## Arabidopsis thaliana GAMMACA2 Gamma carbonic anhydrase 2, mitochondrial

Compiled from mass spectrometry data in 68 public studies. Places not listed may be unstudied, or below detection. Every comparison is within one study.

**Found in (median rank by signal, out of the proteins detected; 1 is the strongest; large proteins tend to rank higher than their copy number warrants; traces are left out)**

mature pollen: #280 of 3700 (1 study)
leaf trichomes: #170 of 940 (1 study)
root: #470 of 4800 (7 studies, 230 to 2400)
cultured cells: #450 of 3500 (3 studies, 200 to 500)
leaf epidermis: #470 of 3700 (1 study)
seed: #720 of 4400 (2 studies, 560 to 880)
cell suspension culture: #780 of 4800 (1 study)
embryo: #490 of 1900 (1 study)
leaf: #620 of 2600 (13 studies, middle half 460 to 730)
leaf epidermis (Arabidopsis thaliana with Fusarium graminearum): #730 of 3600 (1 study)
rosette: #800 of 3800 (3 studies, 610 to 1000)
seedling: #810 of 3800 (19 studies, middle half 470 to 950)
whole plant: #940 of 4600 (5 studies, 400 to 1300)
dry seed: #790 of 2800 (1 study)
shoot: #1000 of 4400 (5 studies, 560 to 3300)
seedling (Arabidopsis thaliana with Actinacidiphila bryophytorum): #970 of 2400 (1 study)
seedling (Arabidopsis thaliana with Actinacidiphila cocklensis): #1100 of 2400 (1 study)

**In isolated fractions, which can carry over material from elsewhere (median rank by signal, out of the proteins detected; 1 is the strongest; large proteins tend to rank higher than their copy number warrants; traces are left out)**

root, plasma membrane: #34 of 4800 (1 study)
pollen, mitochondria: #60 of 880 (1 study)
leaf, membranes: #310 of 2600 (1 study)
seed, polysomes: #460 of 5300 (1 study)
inflorescence, nuclei-enriched extract: #380 of 3200 (1 study)
leaf, cell wall: #350 of 2300 (1 study)
leaf, thylakoid membranes: #370 of 1500 (2 studies, 280 to 460)
shoot, thylakoids: #680 of 2600 (1 study)
chloroplasts: #830 of 3700 (1 study)
seed, monosomes: #1800 of 6300 (1 study)

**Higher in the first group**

seeds of Arabidopsis thaliana Col-0 | 48 h vs 26 h after imbibition | 8.9x (n=3)

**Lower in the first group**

seeds of Arabidopsis thaliana Col-0 | 26 h vs 6 h after imbibition | 4.8x (n=3)

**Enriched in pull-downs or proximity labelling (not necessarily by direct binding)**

mitochondria from flower buds of Arabidopsis thaliana expressing the IMTACT construct | IMTACT affinity-purified vs crude mitochondrial fraction, flower buds | 2.1x (n=4)

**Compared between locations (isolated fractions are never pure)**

Arabidopsis thaliana | purified trichomes vs trichome-depleted leaf | 13x higher (n=4)